== Rattus norvegicus Terf2ip – Telomeric repeat-binding factor 2-interacting protein 1 ==

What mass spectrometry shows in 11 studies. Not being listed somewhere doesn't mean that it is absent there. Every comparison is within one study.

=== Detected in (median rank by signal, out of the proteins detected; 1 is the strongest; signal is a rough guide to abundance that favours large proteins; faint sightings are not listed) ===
thymus; no. 1900 of 3800 (1 study)
spermatids; no. 2100 of 4200 (1 study)
INS-1 832/13 cells; no. 2200 of 3200 (1 study)
Sertoli cells; no. 2600 of 4400 (1 study)
hippocampus; no. 4200 of 8500 (2 studies, 3300 to 5200)
neurointermediate lobe of pituitary; no. 4100 of 7400 (2 studies, 3700 to 4400)
cultured neuronal cells; no. 4200 of 6300 (1 study)
heart; no. 4300 of 6700 (1 study)
NR8383 cells; no. 4100 of 6000 (1 study)
INS-1E cells; no. 5900 of 10000 (1 study)

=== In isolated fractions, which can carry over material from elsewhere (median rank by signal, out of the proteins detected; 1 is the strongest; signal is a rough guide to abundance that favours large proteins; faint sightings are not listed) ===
INS-1E cells, nucleus; no. 2200 of 9300 (1 study)

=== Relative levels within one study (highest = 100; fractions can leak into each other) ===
fractions of INS-1E cells: nucleus 100, membranes 29, whole 15, cytoplasm 14

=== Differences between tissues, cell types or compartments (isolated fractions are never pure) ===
membrane fraction vs total lysate — Rattus norvegicus INS-1E cells — 1.6x higher (n=3)
nucleus vs total lysate — Rattus norvegicus INS-1E cells — 6.4x higher (n=3)